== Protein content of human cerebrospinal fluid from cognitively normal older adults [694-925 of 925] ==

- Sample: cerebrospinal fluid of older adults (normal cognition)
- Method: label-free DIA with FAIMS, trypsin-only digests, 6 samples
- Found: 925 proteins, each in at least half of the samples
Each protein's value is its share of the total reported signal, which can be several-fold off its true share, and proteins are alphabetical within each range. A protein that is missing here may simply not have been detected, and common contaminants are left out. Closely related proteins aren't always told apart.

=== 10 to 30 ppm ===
gene	protein
ACAN	Aggrecan core protein
ADAM10	Disintegrin and metalloproteinase domain-containing protein 10
ADAMTS2	A disintegrin and metalloproteinase with thrombospondin motifs 2
ADAMTS4	A disintegrin and metalloproteinase with thrombospondin motifs 4
ATP1B1	Sodium/potassium-transporting ATPase subunit beta-1
BCAM	Basal cell adhesion molecule
BCHE	Cholinesterase
BGN	Biglycan
BST1	ADP-ribosyl cyclase/cyclic ADP-ribose hydrolase 2
C1QTNF3	Complement C1q tumor necrosis factor-related protein 3
C4A	Complement C4-A
CACNA2D2	Voltage-dependent calcium channel subunit alpha-2/delta-2
CD99	CD99 antigen
CDH15	Cadherin-15
CDH22	Cadherin-22
CLMP	CXADR-like membrane protein
CLSTN2	Calsyntenin-2
CPVL	Probable serine carboxypeptidase CPVL
CYTL1	Cytokine-like protein 1
DEFB1	Beta-defensin 1
DNER	Delta and Notch-like epidermal growth factor-related receptor
DSC2	Desmocollin-2
DSG2	Desmoglein-2
EFNB1	Ephrin-B1
EPHA7	Ephrin type-A receptor 7
FAM20B	Glycosaminoglycan xylosylkinase
FAM3A	Protein FAM3A
FHAD1	Forkhead-associated domain-containing protein 1
FLNA	Filamin-A
GALNT10	Polypeptide N-acetylgalactosaminyltransferase 10
GAS6	Growth arrest-specific protein 6
GLRX	Glutaredoxin-1
GOLM1	Golgi membrane protein 1
GOLM2	Protein GOLM2
GPI	Glucose-6-phosphate isomerase
HAVCR2	Hepatitis A virus cellular receptor 2
HMCN1	Hemicentin-1
HSPA1A	Heat shock 70 kDa protein 1A
HSPA8	Heat shock cognate 71 kDa protein
IGKV1-27	Immunoglobulin kappa variable 1-27
IGKV6-21	Immunoglobulin kappa variable 6-21
IGLV7-43	Immunoglobulin lambda variable 7-43
IL1RAP	Interleukin-1 receptor accessory protein
IL6R	Interleukin-6 receptor subunit alpha
IMPA1	Inositol monophosphatase 1
ITGBL1	Integrin beta-like protein 1
KIAA1549L	UPF0606 protein KIAA1549L
LCAT	Phosphatidylcholine-sterol acyltransferase
LFNG	Beta-1,3-N-acetylglucosaminyltransferase lunatic fringe
LGMN	Legumain
LRP11	Low-density lipoprotein receptor-related protein 11
LRRC4B	Leucine-rich repeat-containing protein 4B
MFAP5	Microfibrillar-associated protein 5
MRC1	Macrophage mannose receptor 1
NME2	Nucleoside diphosphate kinase B
NRP2	Neuropilin-2
NXPH1	Neurexophilin-1
OLFML1	Olfactomedin-like protein 1
PCDH8	Protocadherin-8
PCSK9	Proprotein convertase subtilisin/kexin type 9
PGK1	Phosphoglycerate kinase 1
PLXNB3	Plexin-B3
PNOC	Prepronociceptin
PSMD6	26S proteasome non-ATPase regulatory subunit 6
REG1A	Lithostathine-1-alpha
SHBG	Sex hormone-binding globulin
SHISA7	Protein shisa-7
SSC5D	Soluble scavenger receptor cysteine-rich domain-containing protein SSC5D
TREM2	Triggering receptor expressed on myeloid cells 2
TYRO3	Tyrosine-protein kinase receptor TYRO3
YWHAE	14-3-3 protein epsilon

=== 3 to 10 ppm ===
gene_name	protein
ADAM11	Disintegrin and metalloproteinase domain-containing protein 11
ADAMTS8	A disintegrin and metalloproteinase with thrombospondin motifs 8
ADGRB3	Adhesion G protein-coupled receptor B3
APOL1	Apolipoprotein L1
ARMH4	Armadillo-like helical domain-containing protein 4
ASPH	Aspartyl/asparaginyl beta-hydroxylase
ATP1B2	Sodium/potassium-transporting ATPase subunit beta-2
ATRNL1	Attractin-like protein 1
B3GNT2	N-acetyllactosaminide beta-1,3-N-acetylglucosaminyltransferase 2
C1QTNF1	Complement C1q tumor necrosis factor-related protein 1
CAMK2G	Calcium/calmodulin-dependent protein kinase type II subunit gamma
CD46	Membrane cofactor protein
CD5L	CD5 antigen-like
CD93	Complement component C1q receptor
CD99L2	CD99 antigen-like protein 2
CDH20	Cadherin-20
CDH6	Cadherin-6
CEL	Bile salt-activated lipase
CFL1	Cofilin-1
CHIT1	Chitotriosidase-1
COL12A1	Collagen alpha-1(XII) chain
COL5A1	Collagen alpha-1(V) chain
COL6A2	Collagen alpha-2(VI) chain
CORO1A	Coronin-1A
CPLX2	Complexin-2
DEFA1	Neutrophil defensin 1
DIPK2B	Divergent protein kinase domain 2B
DISP2	Protein dispatched homolog 2
EGFR	Epidermal growth factor receptor
EMILIN3	EMILIN-3
EPHA10	Ephrin type-A receptor 10
ERP44	Endoplasmic reticulum resident protein 44
ESAM	Endothelial cell-selective adhesion molecule
ESD	S-formylglutathione hydrolase
EXTL2	Exostosin-like 2
FUT11	GDP-fucose protein O-fucosyltransferase 4
FZD1	Frizzled-1
GAS1	Growth arrest-specific protein 1
GGCT	Gamma-glutamylcyclotransferase
GLDN	Gliomedin
GLO1	Lactoylglutathione lyase
GLOD4	Glyoxalase domain-containing protein 4
GOT2	Aspartate aminotransferase, mitochondrial
GSR	Glutathione reductase, mitochondrial
HS6ST1	Heparan-sulfate 6-O-sulfotransferase 1
HSPD1	60 kDa heat shock protein, mitochondrial
IGFBPL1	Insulin-like growth factor-binding protein-like 1
IGHV1-24	Immunoglobulin heavy variable 1-24
IGHV1-45	Immunoglobulin heavy variable 1-45
IGHV3-35	Probable non-functional immunoglobulin heavy variable 3-35
IGHV3-43	Immunoglobulin heavy variable 3-43
IGKV1-12	Immunoglobulin kappa variable 1-12
IGKV6D-21	Immunoglobulin kappa variable 6D-21
IGLON5	IgLON family member 5
IGLV2-23	Immunoglobulin lambda variable 2-23
IGLV3-16	Immunoglobulin lambda variable 3-16
IGLV4-69	Immunoglobulin lambda variable 4-69
ITIH3	Inter-alpha-trypsin inhibitor heavy chain H3
JAG1	Protein jagged-1
LCP1	Plastin-2
LDHA	L-lactate dehydrogenase A chain
LRP1B	Low-density lipoprotein receptor-related protein 1B
LRP8	Low-density lipoprotein receptor-related protein 8
MAN1C1	Mannosyl-oligosaccharide 1,2-alpha-mannosidase IC
MATN2	Matrilin-2
MDGA2	MAM domain-containing glycosylphosphatidylinositol anchor protein 2
MDK	Midkine
METRN	Meteorin
MGAT1	Alpha-1,3-mannosyl-glycoprotein 2-beta-N-acetylglucosaminyltransferase
MLEC	Malectin
MYOC	Myocilin
NAGPA	N-acetylglucosamine-1-phosphodiester alpha-N-acetylglucosaminidase
NELL1	Protein kinase C-binding protein NELL1
NETO1	Neuropilin and tolloid-like protein 1
NEU1	Sialidase-1
NGF	Beta-nerve growth factor
NLGN2	Neuroligin-2
NOTCH3	Neurogenic locus notch homolog protein 3
NPM1	Nucleophosmin
NSF	Vesicle-fusing ATPase
OLFM1	Noelin
P4HB	Protein disulfide-isomerase
PCDH17	Protocadherin-17
PCDH7	Protocadherin-7
PCDHGC3	Protocadherin gamma-C3
PFN2	Profilin-2
PLCH1	1-phosphatidylinositol 4,5-bisphosphate phosphodiesterase eta-1
PLXNA1	Plexin-A1
PPBP	Platelet basic protein
PPIC	Peptidyl-prolyl cis-trans isomerase C
PPP1R12B	Protein phosphatase 1 regulatory subunit 12B
PPT1	Palmitoyl-protein thioesterase 1
PROZ	Vitamin K-dependent protein Z
PTPRR	Receptor-type tyrosine-protein phosphatase R
QPCT	Glutaminyl-peptide cyclotransferase
RBBP9	Serine hydrolase RBBP9
RCN1	Reticulocalbin-1
ROR1	Inactive tyrosine-protein kinase transmembrane receptor ROR1
SCUBE3	Signal peptide, CUB and EGF-like domain-containing protein 3
SEMA3A	Semaphorin-3A
SEMA3B	Semaphorin-3B
SERPINA5	Plasma serine protease inhibitor
SERPINE2	Glia-derived nexin
SGCE	Epsilon-sarcoglycan
SIL1	Nucleotide exchange factor SIL1
SLC24A2	Sodium/potassium/calcium exchanger 2
SOD2	Superoxide dismutase [Mn], mitochondrial
SORCS1	VPS10 domain-containing receptor SorCS1
SORL1	Sortilin-related receptor
SPINK6	Serine protease inhibitor Kazal-type 6
ST13	Hsc70-interacting protein
STC2	Stanniocalcin-2
STX12	Syntaxin-12
STX7	Syntaxin-7
TAGLN3	Transgelin-3
TBCA	Tubulin-specific chaperone A
TKT	Transketolase
TMED7	Transmembrane emp24 domain-containing protein 7
TMEFF1	Tomoregulin-1
TMEFF2	Tomoregulin-2
TMEM132B	Transmembrane protein 132B
TNR	Tenascin-R
TNXB	Tenascin-X
UQCC4	Ubiquinol-cytochrome c reductase complex assembly factor 4
VIM	Vimentin
VMO1	Vitelline membrane outer layer protein 1 homolog
WFDC2	WAP four-disulfide core domain protein 2
YWHAZ	14-3-3 protein zeta/delta

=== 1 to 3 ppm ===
symbol	description
ACYP2	Acylphosphatase-2
ATF6	Cyclic AMP-dependent transcription factor ATF-6 alpha
ATP1A3	Sodium/potassium-transporting ATPase subunit alpha-3
ATP6AP2	Renin receptor
BMP1	Bone morphogenetic protein 1
CAPG	Macrophage-capping protein
COL14A1	Collagen alpha-1(XIV) chain
CPN1	Carboxypeptidase N catalytic chain
CRABP1	Cellular retinoic acid-binding protein 1
DDB1	DNA damage-binding protein 1
GALNT6	Polypeptide N-acetylgalactosaminyltransferase 6
HLA-DRB1	HLA class II histocompatibility antigen, DRB1 beta chain
IGF2R	Cation-independent mannose-6-phosphate receptor
LAMC3	Laminin subunit gamma-3
MELTF	Melanotransferrin
METRNL	Meteorin-like protein
MGAT5	Alpha-1,6-mannosylglycoprotein 6-beta-N-acetylglucosaminyltransferase A
MRPL33	Large ribosomal subunit protein bL33m
MT1E	Metallothionein-1E
NHERF1	Na(+)/H(+) exchange regulatory cofactor NHE-RF1
NPEPPS	Puromycin-sensitive aminopeptidase
NPTN	Neuroplastin
PLOD3	Multifunctional procollagen lysine hydroxylase and glycosyltransferase LH3
PRRT2	Proline-rich transmembrane protein 2
PTPRT	Receptor-type tyrosine-protein phosphatase T
SBSPON	Somatomedin-B and thrombospondin type-1 domain-containing protein
SCN1B	Sodium channel regulatory subunit beta-1
SEMA3C	Semaphorin-3C
SEMA3F	Semaphorin-3F
SRPX	Sushi repeat-containing protein SRPX
STC1	Stanniocalcin-1
SUMF2	Inactive C-alpha-formylglycine-generating enzyme 2
VCL	Vinculin